Beta-adducin (ADD2) in Homo sapiens (entries 1 to 234 of 469)

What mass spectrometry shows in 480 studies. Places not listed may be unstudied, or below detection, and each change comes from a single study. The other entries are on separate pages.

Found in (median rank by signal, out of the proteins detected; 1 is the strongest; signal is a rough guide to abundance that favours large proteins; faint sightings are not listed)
* infected red blood cells (Plasmodium falciparum with Homo sapiens); #23 of 1900 (1 study)
* premotor cortex; #87 of 3700 (1 study)
* temporal cortex; #150 of 4800 (2 studies, 110 to 190)
* entorhinal cortex; #150 of 4800 (1 study)
* CA1 region of hippocampus; #170 of 5300 (1 study)
* perirhinal cortex; #160 of 4900 (1 study)
* hippocampal graft (Homo sapiens with Mus musculus); #210 of 7600 (1 study)
* reticulocytes; #83 of 1200 (1 study)
* cerebral cortex; #190 of 5500 (5 studies, 130 to 530)
* red blood cells; #61 of 490 (9 studies, middle half 46 to 110)
* bone marrow reticulocytes; #140 of 1700 (1 study)
* dorsolateral prefrontal cortex; #180 of 2800 (1 study)
* frontal cortex; #200 of 3500 (6 studies, 130 to 430)
* hippocampus; #230 of 4100 (4 studies, 180 to 280)
* cerebral thrombus; #84 of 530 (1 study)
* prefrontal cortex; #180 of 1600 (3 studies, 170 to 230)
* intervertebral disc; #170 of 1400 (1 study)
* blood; #140 of 950 (3 studies, 120 to 270)
* motor cortex; #270 of 3000 (1 study)
* middle temporal gyrus; #280 of 3200 (1 study)
* temporal lobe; #310 of 3800 (1 study)
* sensorimotor cortex; #310 of 3200 (1 study)
* cerebellum; #340 of 3700 (5 studies, 220 to 680)
* brain; #370 of 4500 (4 studies, 280 to 930)
* amygdala; #280 of 1700 (1 study)
* parietal cortex; #420 of 3700 (1 study)
* occipital cortex; #430 of 3800 (1 study)
* induced neurons; #550 of 5900 (5 studies, 300 to 960)
* dentate gyrus; #510 of 4900 (1 study)
* iPSC-derived neural cells; #680 of 8300 (1 study)
* lymph node perfusate; #290 of 1500 (1 study)
* cortical organoids; #540 of 4900 (4 studies, 280 to 670)
* pluripotent stem cell-derived neurons; #530 of 4100 (1 study)
* iPSC-derived neuronal cells; #740 of 7600 (1 study)
* substantia nigra; #480 of 3200 (4 studies, 250 to 700)
* iPSC-derived neurons; #700 of 6800 (6 studies, 220 to 1400)
* iPSC-derived dopaminergic neurons; #830 of 8800 (1 study)
* olfactory bulb; #510 of 3000 (2 studies, 350 to 670)
* cerebellar cortex; #360 of 1500 (1 study)
* brainstem; #600 of 4000 (1 study)
* embryoid bodies; #820 of 7200 (1 study)
* medulla oblongata; #530 of 2900 (1 study)
* white matter; #460 of 2000 (6 studies, 230 to 1000)
* iPSC-derived cortical neurons; #820 of 5500 (2 studies, 160 to 1500)
* Purkinje cells; #660 of 3400 (1 study)
* temporal artery; #740 of 4200 (1 study)
* midbrain organoids; #780 of 4400 (2 studies, 250 to 1300)
* thrombus; #500 of 1800 (2 studies, 440 to 560)
* glioblastoma tumor; #680 of 3100 (1 study)
* NALM-6 cells; #1100 of 8100 (1 study)
* H9 embryonic stem cells; #850 of 4600 (1 study)
* medulloblastoma tumor; #1200 of 8300 (1 study)
* bronchial epithelial cells; #810 of 3700 (1 study)
* medulloblastoma; #1200 of 7700 (2 studies, 1100 to 1200)
* drain fluid; #520 of 1500 (1 study)
* mural thrombus; #570 of 1700 (1 study)
* intervertebral disc (Homo sapiens with Mycobacterium tuberculosis); #520 of 1400 (1 study)
* trigeminal ganglion; #670 of 2300 (1 study)
* retina; #910 of 4100 (2 studies, 540 to 1300)
* MAST109 cells; #1300 of 8700 (1 study)
* imBMEP-A cells; #860 of 3500 (1 study)
* 1321N1 cells; #1500 of 11000 (1 study)
* hematopoietic stem cells; #880 of 3500 (1 study)
* UT-7 cells; #1200 of 5900 (1 study)
* brain parenchyma; #360 of 570 (1 study)
* iPSC-derived midbrain dopaminergic neurons; #1200 of 6800 (2 studies, 750 to 1700)
* telencephalic organoids; #1200 of 5900 (1 study)
* cortical plate; #780 of 2600 (1 study)
* subplate; #440 of 830 (1 study)
* pleura; #1200 of 5500 (1 study)
* Mast97 cells; #1500 of 8700 (1 study)
* neurons; #1200 of 5800 (1 study)
* occipital artery; #1100 of 4200 (1 study)
* glioblastoma cells; #1400 of 6800 (4 studies, 570 to 5200)
* thoracic aorta; #1400 of 6800 (1 study)
* embryonic stem cells; #1500 of 7100 (6 studies, 840 to 2200)
* double-positive cells; #1300 of 5800 (1 study)
* NT2-D1 cells; #1200 of 4800 (1 study)
* KCNR cells; #1700 of 8700 (1 study)
* SET-2 cells; #1400 of 5900 (1 study)
* skull bone marrow; #1200 of 4300 (1 study)
* cortical neurons; #850 of 2200 (1 study)
* KBM-7 cells; #1600 of 7500 (1 study)
* spinal cord; #530 of 820 (1 study)
* H460 cells; #1500 of 6500 (1 study)
* iPSC-derived midbrain progenitor cells; #1500 of 6700 (1 study)
* skull; #1200 of 4200 (2 studies, 1100 to 1300)
* dorsal subventricular zone; #520 of 770 (1 study)
* pelvis; #1400 of 5400 (1 study)
* induced pluripotent stem cells; #1600 of 7300 (18 studies, middle half 1200 to 2000)
* DKFZ-BT40 cells; #1400 of 5600 (1 study)
* cerebral organoids; #1400 of 5700 (8 studies, middle half 720 to 1700)
* A-498 cells; #1600 of 7400 (1 study)
* hCMEC/D3 cells; #1100 of 3200 (1 study)
* cerebellar white matter; #580 of 890 (1 study)
* frontal lobe; #1100 of 3000 (1 study)
* lens; #610 of 980 (1 study)
* stem cell-derived cerebral organoids; #1500 of 5600 (1 study)
* high-grade glioma; #1200 of 3500 (2 studies, 1100 to 1200)
* brain organoids (Homo sapiens with Oropouche virus); #1400 of 5200 (1 study)
* Flp-In 293 cells; #1800 of 7700 (1 study)
* pelvis bone marrow; #1500 of 5500 (1 study)
* vertebra; #1500 of 5700 (1 study)
* platelets; #1200 of 3800 (2 studies, 1100 to 1400)
* striatum; #590 of 840 (1 study)
* SH-SY5Y cells; #1800 of 7500 (11 studies, middle half 1500 to 2300)
* anterior lens capsule; #1500 of 5500 (1 study)
* sonicate fluid; #890 of 1900 (2 studies, 690 to 1100)
* LGG275 astrocytoma cells; #1500 of 5300 (1 study)
* surgical drain fluid; #880 of 1700 (1 study)
* bone marrow plasma cells; #1700 of 5900 (1 study)
* subcutaneous adipose tissue; #1600 of 4800 (2 studies)
* blastocyst; #1700 of 5800 (1 study)
* cervical squamous cell carcinoma cells; #1800 of 6300 (1 study)
* hTERT RPE-1 cells; #2000 of 7100 (3 studies, 610 to 3200)
* K562 cells; #1800 of 6100 (21 studies, middle half 1600 to 2400)
* IMR-32 cells; #1300 of 3200 (1 study)
* NB1 cells; #2100 of 8300 (2 studies, 640 to 3600)
* HAP1 cells; #2000 of 7100 (11 studies, middle half 1400 to 2700)
* lung; #1800 of 5800 (5 studies, 830 to 4200)
* meninges; #1300 of 2800 (2 studies, 810 to 1800)
* vertebra bone marrow; #1800 of 5400 (1 study)
* CHP-212 cells; #1100 of 1900 (1 study)
* iPSC-derived cardiomyocyte differentiation culture; #1700 of 4400 (1 study)
* lung tumor; #2100 of 6800 (2 studies, 1700 to 2500)
* U251 cells; #1900 of 5400 (3 studies)
* MV4-11 cells; #2000 of 6300 (6 studies, 1200 to 3800)
* KYSE-270 cells; #2300 of 8300 (1 study)
* iPSC-derived cardiomyocytes; #2000 of 6000 (3 studies, 2000 to 2600)
* COR-L24 cells; #2500 of 8500 (1 study)
* SK-MEL-147 cells; #2400 of 8000 (1 study)
* MEL202 R625G-DEG cells; #2400 of 7900 (1 study)
* iPS cells; #1700 of 3800 (4 studies, 1400 to 3900)
* A549 cells (Homo sapiens with Simian adenovirus Y25 with Severe acute respiratory syndrome coronavirus 2); #2200 of 6400 (1 study)
* NT2 cells; #2200 of 6100 (2 studies, 840 to 3500)
* neural progenitor cells; #2300 of 6500 (4 studies, 1200 to 2800)
* A549 cells; #2300 of 6900 (21 studies, middle half 2000 to 3200)
* SK-N-BE(2) cells (Homo sapiens with Human alphaherpesvirus 3); #2100 of 5600 (1 study)
* QBI-293 cells; #2400 of 7000 (1 study)
* A549-hACE2 cells; #2300 of 6700 (1 study)
* pluripotent stem cells; #2200 of 5600 (1 study)
* A549-hACE2 cells (Homo sapiens with Severe acute respiratory syndrome coronavirus 2); #2400 of 6700 (1 study)
* lymphoma cell lines; #2700 of 9100 (1 study)
* neural stem cells; #2600 of 8400 (2 studies, 2000 to 3300)
* DU145 cells; #2300 of 6200 (2 studies, 1500 to 3100)
* stem cell-derived cardiomyocyte aggregates; #1900 of 4000 (1 study)
* A549 cells (Homo sapiens with Human adenovirus C serotype 5); #2200 of 5600 (1 study)
* ventricular zone; #1500 of 2600 (1 study)
* UM-UC-3 cells; #2200 of 5200 (1 study)
* heart; #1700 of 2800 (1 study)
* NCI-H929 cells; #2900 of 8500 (1 study)
* brainstem organoids; #1700 of 3000 (1 study)
* OPM-2 cells; #2900 of 8100 (1 study)
* spleen; #1800 of 3200 (1 study)
* BE(2)-C cells; #2800 of 7400 (1 study)
* kidney; #1800 of 2900 (1 study)
* VCaP cells; #2600 of 6300 (2 studies, 2500 to 2800)
* HT-1080 cells; #3000 of 8500 (2 studies, 2800 to 3300)
* iPSC-derived astrocytes; #2600 of 6100 (2 studies, 2500 to 2600)
* cardiac microtissue; #1900 of 3300 (1 study)
* carotid atherosclerotic plaque; #2200 of 4400 (1 study)
* A1847 cells; #2200 of 4400 (1 study)
* HEK293 cells; #2800 of 7100 (32 studies, middle half 2300 to 3400)
* MEG-01 cells; #2900 of 7300 (2 studies, 2700 to 3100)
* DKFZ-BT66 cells; #2600 of 5700 (1 study)
* OCI-AML5 cells; #2600 of 5900 (1 study)
* OVCAR-8 cells; #2700 of 6300 (2 studies, 2600 to 2800)
* A549-ACE2 cells; #2700 of 6000 (2 studies, 1900 to 3400)
* A549 cells (Homo sapiens with Influenza A virus); #2900 of 7100 (4 studies, 2200 to 3000)
* A549-ACE2 cells (Homo sapiens with Severe acute respiratory syndrome coronavirus 2); #2700 of 6000 (2 studies, 1800 to 3600)
* Jurkat cells; #3100 of 7500 (3 studies, 1700 to 5700)
* NCI-H2030 cells; #2800 of 6200 (1 study)
* craniopharyngioma; #2600 of 5300 (1 study)
* H4 cells; #2600 of 5100 (1 study)
* GSC456 glioblastoma stem cells; #3000 of 7000 (1 study)
* SeAx cells; #2100 of 3500 (1 study)
* MKL-1 cells (Homo sapiens with Merkel cell polyomavirus); #2300 of 3900 (1 study)
* THP-1 cells; #2900 of 6100 (10 studies, middle half 2300 to 3300)
* differentiated neural progenitor cells; #2800 of 5900 (1 study)
* soleus muscle; #2800 of 5800 (1 study)
* glioma stem cells; #3400 of 8500 (2 studies, 3000 to 3800)
* SKM-1 cells; #2900 of 6000 (1 study)
* MCF10A cells; #3200 of 7300 (4 studies, 1900 to 4200)
* JeKo-1 cells; #2800 of 5500 (1 study)
* DAOY cells; #2900 of 5900 (2 studies, 2700 to 3000)
* RCC4 cells; #3000 of 6300 (1 study)
* choroid plexus organoids; #3000 of 6300 (1 study)
* SK-N-BE(2) cells; #3000 of 6600 (2 studies, 1700 to 4400)
* NCI-H660 cells; #3700 of 9500 (1 study)
* LS180 cells; #4000 of 11000 (1 study)
* WaGa cells (Homo sapiens with Merkel cell polyomavirus); #2400 of 4000 (1 study)
* HEK293T cells; #3100 of 6300 (27 studies, middle half 2400 to 3700)
* RPMI-8226 cells; #3000 of 6200 (2 studies, 2800 to 3300)
* foreskin fibroblasts; #3300 of 7200 (1 study)
* PeTa cells; #2400 of 3700 (1 study)
* Merkel cell carcinoma xenograft tumor (Homo sapiens with Mus musculus); #4000 of 11000 (1 study)
* iPSC-derived cardiac cells; #3200 of 6800 (1 study)
* HepG2 cells; #3700 of 8700 (2 studies, 3400 to 4100)
* EOL-1 cells; #3100 of 5900 (1 study)
* neuroblastoma cells; #2500 of 3800 (1 study)
* H1299 cells; #3100 of 5900 (2 studies, 2200 to 4000)
* OCI-AML2 cells; #3000 of 5200 (2 studies, 2500 to 3400)
* MIA PaCa-2 cells; #3200 of 6100 (1 study)
* MM.1S cells; #3400 of 7000 (3 studies, 3200 to 3800)
* HEK293 Flp-In cells; #3800 of 8400 (1 study)
* trophectoderm-like cells; #3800 of 8600 (1 study)
* breast; #3500 of 7300 (1 study)
* A549 cells (Homo sapiens with Influenza B virus); #3000 of 5300 (1 study)
* BT40 cells; #2900 of 4600 (1 study)
* U937 cells; #3600 of 7300 (1 study)
* Flp-In T-REx 293 cells; #3800 of 8300 (1 study)
* head and neck squamous cell carcinoma tumor; #4000 of 9200 (1 study)
* synovial membrane; #3500 of 7000 (1 study)
* colon; #2800 of 4400 (2 studies, 1100 to 4500)
* melanoma; #3700 of 7400 (2 studies)
* NCI-H292 cells; #3300 of 6000 (1 study)
* GAMG cells; #3800 of 7000 (2 studies, 3700 to 3800)
* T-REx-293 cells; #3800 of 7100 (2 studies, 3300 to 4300)
* cultured breast cell line; #3800 of 6900 (1 study)
* metastatic pancreatic ductal adenocarcinoma tumor; #3800 of 7000 (1 study)
* EBC-1 cells; #4000 of 7100 (1 study)
* A549-ACE2 cells (Homo sapiens with Severe acute respiratory syndrome-related coronavirus); #3600 of 5700 (1 study)
* THP-1 macrophages; #3700 of 6000 (2 studies, 2700 to 4700)
* 293T cells; #4200 of 7600 (1 study)
* LPS141 cells; #3900 of 6600 (1 study)
* 293T cells (Homo sapiens with Severe acute respiratory syndrome coronavirus 2); #4300 of 7600 (1 study)
* mammary xenograft tumor (Homo sapiens with Mus musculus); #4500 of 8300 (1 study)
* Huh7 cells; #4800 of 9200 (2 studies, 4500 to 5000)
* ovarian tumor; #4500 of 8100 (2 studies, 4500 to 4600)
* skin tumor; #4100 of 6500 (1 study)
* NCI-H1568 cells; #4400 of 7200 (1 study)
* SUM159PT cells; #4300 of 6800 (2 studies, 4200 to 4300)
* U-87 MG cells; #4500 of 7400 (1 study)
* BT-20 cells; #4700 of 8100 (1 study)